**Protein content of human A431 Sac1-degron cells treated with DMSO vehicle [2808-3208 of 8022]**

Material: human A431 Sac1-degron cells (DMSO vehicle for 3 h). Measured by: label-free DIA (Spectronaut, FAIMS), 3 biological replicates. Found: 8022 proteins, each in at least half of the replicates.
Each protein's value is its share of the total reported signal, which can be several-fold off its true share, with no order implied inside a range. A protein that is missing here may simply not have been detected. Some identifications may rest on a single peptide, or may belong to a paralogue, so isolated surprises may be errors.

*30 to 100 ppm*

| symbol | accession |
| --- | --- |
| ABCB7 | O75027 |
| ABI2 | Q9NYB9 |
| ACAT2 | Q9BWD1 |
| ACO1 | P21399 |
| ACOT7 | O00154 |
| ACP2 | P11117 |
| ACSF3 | Q4G176 |
| ADI1 | Q9BV57 |
| AFAP1 | Q8N556 |
| AIP | O00170 |
| AKR7A2 | O43488 |
| ALDH4A1 | P30038 |
| ALG1 | Q9BT22 |
| ANAPC1 | Q9H1A4 |
| ANAPC5 | Q9UJX4 |
| ANKFY1 | Q9P2R3 |
| ANKLE2 | Q86XL3 |
| ANKRD22 | Q5VYY1 |
| ANXA4 | P09525 |
| AP1S3 | Q96PC3 |
| AP3S1 | Q92572 |
| APOE | P02649 |
| ARHGAP29 | Q52LW3 |
| ARID1B | Q8NFD5 |
| ARL3 | P36405 |
| ARMC10 | Q8N2F6 |
| ARMC6 | Q6NXE6 |
| ARMC8 | Q8IUR7 |
| ARPC1A | Q92747 |
| ASAH1 | Q13510 |
| ASH2L | Q9UBL3 |
| ATAD3B | Q5T9A4 |
| ATP13A3 | Q9H7F0 |
| ATP6V0A1 | Q93050 |
| ATP6V1C1 | P21283 |
| ATRX | P46100 |
| B3GLCT | Q6Y288 |
| BAHCC1 | Q9P281 |
| BAK1 | Q16611 |
| BAZ2A | Q9UIF9 |
| BCS1L | Q9Y276 |
| BICD2 | Q8TD16 |
| BID | P55957 |
| BPNT1 | O95861 |
| BPNT2 | Q9NX62 |
| BTF3L4 | Q96K17 |
| BUD13 | Q9BRD0 |
| C17orf75 | Q9HAS0 |
| C4BPA | P04003 |
| CAB39 | Q9Y376 |
| CADM2 | Q8N3J6 |
| CADM4 | Q8NFZ8 |
| CAMK2G | Q13555 |
| CAPG | P40121 |
| CASP7 | P55210 |
| CBX8 | Q9HC52 |
| CCDC97 | Q96F63 |
| CCNT1 | O60563 |
| CD320 | Q9NPF0 |
| CD46 | P15529 |
| CDC16 | Q13042 |
| CDC40 | O60508 |
| CDK12 | Q9NYV4 |
| CDK2 | P24941 |
| CDK2AP1 | O14519 |
| CENPV | Q7Z7K6 |
| CFDP1 | Q9UEE9 |
| CHCHD1 | Q96BP2 |
| CHD1 | O14646 |
| CHMP3 | Q9Y3E7 |
| CISD1 | Q9NZ45 |
| CMC4 | P56277 |
| CNOT2 | Q9NZN8 |
| COG6 | Q9Y2V7 |
| COG7 | P83436 |
| COQ5 | Q5HYK3 |
| COX16 | Q9P0S2 |
| CPT1A | P50416 |
| CSK | P41240 |
| CSNK1G1 | Q9HCP0 |
| CSTB | P04080 |
| CUL1 | Q13616 |
| CUL3 | Q13618 |
| CUSTOS | Q96C57 |
| CWC15 | Q9P013 |
| CWF19L1 | Q69YN2 |
| CYSRT1 | A8MQ03 |
| DAGLB | Q8NCG7 |
| DAXX | Q9UER7 |
| DCP1A | Q9NPI6 |
| DCTN1 | Q14203 |
| DCTN3 | O75935 |
| DCUN1D1 | Q96GG9 |
| DDB2 | Q92466 |
| DDRGK1 | Q96HY6 |
| DDX24 | Q9GZR7 |
| DDX28 | Q9NUL7 |
| DDX31 | Q9H8H2 |
| DHCR7 | Q9UBM7 |
| DHFR | P00374 |
| DHRS4 | Q9BTZ2 |
| DHRS7B | Q6IAN0 |
| DIS3 | Q9Y2L1 |
| DNAAF10 | Q96MX6 |
| DNAJC2 | Q99543 |
| DNTTIP1 | Q9H147 |
| DPYSL2 | Q16555 |
| DR1 | Q01658 |
| DRAP1 | Q14919 |
| DST | Q03001 |
| DUSP11 | O75319 |
| DUSP23 | Q9BVJ7 |
| DYNC1I1 | O14576 |
| DYNC1I2 | Q13409 |
| ECHDC1 | Q9NTX5 |
| EHBP1L1 | Q8N3D4 |
| EMC4 | Q5J8M3 |
| EML4 | Q9HC35 |
| EPS15 | P42566 |
| EPS8 | Q12929 |
| EPS8L2 | Q9H6S3 |
| ERCC2 | P18074 |
| ERGIC2 | Q96RQ1 |
| ERI1 | Q8IV48 |
| ETV6 | P41212 |
| EXOC1 | Q9NV70 |
| EZH1 | Q92800 |
| FABP4 | P15090 |
| FAH | P16930 |
| FAM169A | Q9Y6X4 |
| FBLIM1 | Q8WUP2 |
| FBXL13 | Q8NEE6 |
| FKBP15 | Q5T1M5 |
| FKBP1A | P62942 |
| FKBP3 | Q00688 |
| FN1 | P02751 |
| FNBP4 | Q8N3X1 |
| FOXK2 | Q01167 |
| FZD6 | O60353 |
| GATD1 | Q8NB37 |
| GCSH | P23434 |
| GEMIN8 | Q9NWZ8 |
| GFUS | Q13630 |
| GNA13 | Q14344 |
| GNB4 | Q9HAV0 |
| GOLGA3 | Q08378 |
| GOLGA7 | Q7Z5G4 |
| GPX8 | Q8TED1 |
| GVINP1 | Q7Z2Y8 |
| HACD2 | Q6Y1H2 |
| HARS2 | P49590 |
| HCCS | P53701 |
| HDHD3 | Q9BSH5 |
| HERC4 | Q5GLZ8 |
| HIGD1A | Q9Y241 |
| HMCES | Q96FZ2 |
| HMGA2 | P52926 |
| HMGB3 | O15347 |
| HNRNPLL | Q8WVV9 |
| HOMER3 | Q9NSC5 |
| HRH1 | P35367 |
| HSD17B7 | P56937 |
| HTRA2 | O43464 |
| HYDIN | Q4G0P3 |
| HYPK | Q9NX55 |
| ICAM1 | P05362 |
| IFI16 | Q16666 |
| IGBP1 | P78318 |
| IMPDH1 | P20839 |
| IMUP | Q9GZP8 |
| INCENP | Q9NQS7 |
| INTS10 | Q9NVR2 |
| INTS14 | Q96SY0 |
| INTS6L | Q5JSJ4 |
| INTS7 | Q9NVH2 |
| IPO9 | Q96P70 |
| ITCH | Q96J02 |
| ITGB3 | P05106 |
| KAT7 | O95251 |
| KCTD11 | Q693B1 |
| KCTD5 | Q9NXV2 |
| KDR | P35968 |
| KIAA1217 | Q5T5P2 |
| KIF11 | P52732 |
| KIN | O60870 |
| KLC4 | Q9NSK0 |
| KRT2 | P35908 |
| L2HGDH | Q9H9P8 |
| LDAH | Q9H6V9 |
| LEMD3 | Q9Y2U8 |
| LLGL1 | Q15334 |
| LLGL2 | Q6P1M3 |
| LRATD2 | Q96KN1 |
| LRCH1 | Q9Y2L9 |
| LRRC1 | Q9BTT6 |
| LRRC8E | Q6NSJ5 |
| LSM14B | Q9BX40 |
| LSS | P48449 |
| LYRM7 | Q5U5X0 |
| MACROD1 | Q9BQ69 |
| MAPK13 | O15264 |
| MARS2 | Q96GW9 |
| MAX | P61244 |
| MEAF6 | Q9HAF1 |
| MECR | Q9BV79 |
| MED14 | O60244 |
| MED6 | O75586 |
| MEMO1 | Q9Y316 |
| MIA3 | Q5JRA6 |
| MIF | P14174 |
| MLH1 | P40692 |
| MMS19 | Q96T76 |
| MORC2 | Q9Y6X9 |
| MORF4L1 | Q9UBU8 |
| MRPL55 | Q7Z7F7 |
| MRPS15 | P82914 |
| MRPS18C | Q9Y3D5 |
| MTMR1 | Q13613 |
| MTPAP | Q9NVV4 |
| NABP2 | Q9BQ15 |
| NCAPG2 | Q86XI2 |
| NCKAP1 | Q9Y2A7 |
| NDUFA11 | Q86Y39 |
| NDUFA5 | Q16718 |
| NDUFAF8 | A1L188 |
| NDUFB6 | O95139 |
| NDUFS4 | O43181 |
| NDUFS7 | O75251 |
| NELFE | P18615 |
| NEU1 | Q99519 |
| NHERF2 | Q15599 |
| NIBAN1 | Q9BZQ8 |
| NIF3L1 | Q9GZT8 |
| NKTR | P30414 |
| NR2C2 | P49116 |
| NRF1 | Q16656 |
| NSRP1 | Q9H0G5 |
| ORC3 | Q9UBD5 |
| ORC4 | O43929 |
| OXSR1 | O95747 |
| PALS1 | Q8N3R9 |
| PATJ | Q8NI35 |
| PAXBP1 | Q9Y5B6 |
| PBK | Q96KB5 |
| PCCB | P05166 |
| PCDH1 | Q08174 |
| PDCD2 | Q16342 |
| PDCD2L | Q9BRP1 |
| PDS5B | Q9NTI5 |
| PEX1 | O43933 |
| PEX3 | P56589 |
| PEX6 | Q13608 |
| PHAX | Q9H814 |
| PHF23 | Q9BUL5 |
| PHLDB2 | Q86SQ0 |
| PIGU | Q9H490 |
| PIP5K1A | Q99755 |
| PIR | O00625 |
| PKP1 | Q13835 |
| PLIN4 | Q96Q06 |
| PLSCR1 | O15162 |
| PM20D2 | Q8IYS1 |
| PNKP | Q96T60 |
| PNPLA4 | P41247 |
| POFUT2 | Q9Y2G5 |
| POLA2 | Q14181 |
| POLR2K | P53803 |
| POLR3E | Q9NVU0 |
| POM121C | A8CG34 |
| POP4 | O95707 |
| PPHLN1 | Q8NEY8 |
| PPIL4 | Q8WUA2 |
| PPME1 | Q9Y570 |
| PPP1R7 | Q15435 |
| PPP2R5D | Q14738 |
| PPP5C | P53041 |
| PRKCI | P41743 |
| PRKRIP1 | Q9H875 |
| PRPF38B | Q5VTL8 |
| PRPS2 | P11908 |
| PRRC1 | Q96M27 |
| PRRC2B | Q5JSZ5 |
| PSEN1 | P49768 |
| PSMD9 | O00233 |
| PSME3IP1 | Q9GZU8 |
| PSMG1 | O95456 |
| PSRC1 | Q6PGN9 |
| PTK2 | Q05397 |
| PXN | P49023 |
| RAB11FIP5 | Q9BXF6 |
| RAB13 | P51153 |
| RAB23 | Q9ULC3 |
| RAB3GAP1 | Q15042 |
| RBBP6 | Q7Z6E9 |
| RBM19 | Q9Y4C8 |
| RBM27 | Q9P2N5 |
| RBM28 | Q9NW13 |
| RBM47 | A0AV96 |
| RBM5 | P52756 |
| RDH11 | Q8TC12 |
| RETSAT | Q6NUM9 |
| RFX1 | P22670 |
| RNF149 | Q8NC42 |
| RNF20 | Q5VTR2 |
| RNF6 | Q9Y252 |
| RO60 | P10155 |
| ROMO1 | P60602 |
| RPAP3 | Q9H6T3 |
| RPRD1A | Q96P16 |
| RPS27L | Q71UM5 |
| RRP8 | O43159 |
| RSF1 | Q96T23 |
| RUFY2 | Q8WXA3 |
| RUNDC3B | Q96NL0 |
| RYR3 | Q15413 |
| S100A13 | Q99584 |
| SAR1B | Q9Y6B6 |
| SCAMP1 | O15126 |
| SDC1 | P18827 |
| SDC4 | P31431 |
| SDE2 | Q6IQ49 |
| SEL1L | Q9UBV2 |
| SENP3 | Q9H4L4 |
| SHANK2 | Q9UPX8 |
| SHROOM3 | Q8TF72 |
| SLC25A15 | Q9Y619 |
| SLC27A4 | Q6P1M0 |
| SLC30A1 | Q9Y6M5 |
| SLC37A2 | Q8TED4 |
| SLC7A6 | Q92536 |
| SMARCA1 | P28370 |
| SMC6 | Q96SB8 |
| SORT1 | Q99523 |
| SP100 | P23497 |
| SP110 | Q9HB58 |
| SPC24 | Q8NBT2 |
| SPECC1L | Q69YQ0 |
| SPIN1 | Q9Y657 |
| SPOUT1 | Q5T280 |
| SQOR | Q9Y6N5 |
| SRP19 | P09132 |
| SS18 | Q15532 |
| SSR3 | Q9UNL2 |
| STX18 | Q9P2W9 |
| STX5 | Q13190 |
| SUDS3 | Q9H7L9 |
| SUMO1 | P63165 |
| SUPV3L1 | Q8IYB8 |
| SYNGR2 | O43760 |
| TAF10 | Q12962 |
| TAF9 | Q16594 |
| TAOK1 | Q7L7X3 |
| TARBP1 | Q13395 |
| TBCC | Q15814 |
| TCHH | Q07283 |
| TFIP11 | Q9UBB9 |
| TGM2 | P21980 |
| THAP11 | Q96EK4 |
| THEMIS | Q8N1K5 |
| TIMELESS | Q9UNS1 |
| TIMM10B | Q9Y5J6 |
| TINAGL1 | Q9GZM7 |
| TJAP1 | Q5JTD0 |
| TK1 | P04183 |
| TMEM109 | Q9BVC6 |
| TMOD2 | Q9NZR1 |
| TOLLIP | Q9H0E2 |
| TOR1B | O14657 |
| TPM1 | P09493 |
| TRMT1 | Q9NXH9 |
| TRRAP | Q9Y4A5 |
| TRUB1 | Q8WWH5 |
| TSG101 | Q99816 |
| TSSC4 | Q9Y5U2 |
| TSTD1 | Q8NFU3 |
| UBAC2 | Q8NBM4 |
| UBE2O | Q9C0C9 |
| UBE2T | Q9NPD8 |
| UBE3A | Q05086 |
| UBXN1 | Q04323 |
| UCHL3 | P15374 |
| UCHL5 | Q9Y5K5 |
| UFM1 | P61960 |
| UHRF2 | Q96PU4 |
| USP15 | Q9Y4E8 |
| USP48 | Q86UV5 |
| VAC14 | Q08AM6 |
| VCPIP1 | Q96JH7 |
| WDR76 | Q9H967 |
| WIZ | O95785 |
| WRAP53 | Q9BUR4 |
| WWP2 | O00308 |
| XPNPEP3 | Q9NQH7 |
| XPOT | O43592 |
| YEATS4 | O95619 |
| YIPF5 | Q969M3 |
| YJU2 | Q9BW85 |
| YPEL5 | P62699 |
| ZCRB1 | Q8TBF4 |
| ZFYVE16 | Q7Z3T8 |
| ZNRD2 | O60232 |